RMD8, Sporulation protein RMD8 in Saccharomyces cerevisiae

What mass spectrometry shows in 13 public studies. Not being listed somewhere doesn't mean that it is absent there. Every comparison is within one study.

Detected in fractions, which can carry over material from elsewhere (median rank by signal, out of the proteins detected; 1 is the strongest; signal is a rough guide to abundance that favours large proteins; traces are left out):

- cultured cells, vacuolar membrane  no. 240 of 2600 (1 study)
- cultured cells, ER membranes, Rtn1 immunoisolation  no. 360 of 2300 (1 study)
- cultured cells, ER membranes, Elo3 immunoisolation  no. 340 of 2100 (1 study)
- cultured cells, vacuoles  no. 330 of 1200 (3 studies, 300 to 340)
- cultured cells, carbonate-washed membranes  no. 810 of 2900 (1 study)
- cultured cells, 6,000 g pellet  no. 1100 of 4000 (1 study)

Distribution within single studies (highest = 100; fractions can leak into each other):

- fractions of cultured cells: ER membranes, Rtn1 immunoisolation 100, carbonate-washed membranes 68, crude membranes 28, whole 15
- fractions of cultured cells: 6,000 g pellet 100, 3,000 g pellet 62, 1,000 g pellet 45, 12,000 g pellet 43, down to 24,000 g pellet 17

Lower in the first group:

- Saccharomyces cerevisiae cells grown on synthetic minimal glucose medium for 24 h; PMR1 deletion vs wild type: 1.3× (n=3)
- clarified lysate of Saccharomyces cerevisiae BY4742 cells from log-phase culture; desiccated and rehydrated soluble fraction vs total lysate: 2.1× (n=3)

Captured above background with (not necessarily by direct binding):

- anti-ALFA pull-downs from Saccharomyces cerevisiae cells; ALFA-tagged Lcb1 pull-down vs untagged control pull-down: 6.4× (n=3)
- anti-ALFA pull-downs from Saccharomyces cerevisiae cells; ALFA-tagged Lcb1 lacking transmembrane helix 1 pull-down vs untagged control pull-down: 3.3× (n=3)
- GFP-Trap pull-downs from baker's yeast cells; Pwp2-GFP pull-down vs GFP alone, both with empty vector: quantified only in Pwp2 ev (n=4)
- GFP-Trap pull-downs from baker's yeast cells; Pwp2-GFP pull-down vs GFP alone, both with b2-DHFR clogger induced: quantified only in Pwp2 clogger (n=4)
- streptavidin pull-downs of biotinylated proteins from isolated mitochondria of Saccharomyces cerevisiae; intermembrane space APEX vs no APEX, wild type: quantified only in WT IMS-APEX (n=4)

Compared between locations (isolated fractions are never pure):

- Saccharomyces cerevisiae cells expressing Elo3 bait grown in SCD complete medium; Elo3-isolated ER membranes vs whole cell lysate: 17× higher (n=3)
- Saccharomyces cerevisiae cells expressing Rtn1 bait grown in SCD complete medium; Rtn1-isolated ER membranes vs whole cell lysate: 15× higher (n=3)

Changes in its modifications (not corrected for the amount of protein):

- S107 phosphorylation (P43620): Saccharomyces cerevisiae wild-type cells grown in synthetic dextrose complete medium; nitrogen starvation vs exponential growth, wild type: 9.9× lower (n=6)
- S108 phosphorylation (P43620): Saccharomyces cerevisiae wild-type cells grown in synthetic dextrose complete medium; nitrogen starvation vs exponential growth, wild type: 2.1× lower (n=6)
- S111 phosphorylation (P43620): Saccharomyces cerevisiae wild-type cells grown in synthetic dextrose complete medium; nitrogen starvation vs exponential growth, wild type: 2.2× higher (n=6)
- S175 phosphorylation (P43620): Saccharomyces cerevisiae cells grown in SD medium; 8 days of starvation vs exponential growth, both untreated: 2.4× higher (n=3)
- S175 phosphorylation (P43620): Saccharomyces cerevisiae BY4741 cells; starvation vs exponential growth: 6.8× higher (n=2)
- S19 phosphorylation (P43620): Saccharomyces cerevisiae wild-type cells grown in synthetic dextrose complete medium; nitrogen starvation vs exponential growth, wild type: 1.6× lower (n=6)
- S392 phosphorylation (P43620): Saccharomyces cerevisiae wild-type cells grown in synthetic dextrose complete medium; nitrogen starvation vs exponential growth, wild type: 1.8× higher (n=6)
- S9 phosphorylation (P43620): Saccharomyces cerevisiae wild-type cells grown in synthetic dextrose complete medium; nitrogen starvation vs exponential growth, wild type: 3.2× lower (n=6)
- T441 phosphorylation (P43620): Saccharomyces cerevisiae cells grown in SD medium; 8 days of starvation vs exponential growth, both untreated: 2.9× higher (n=3)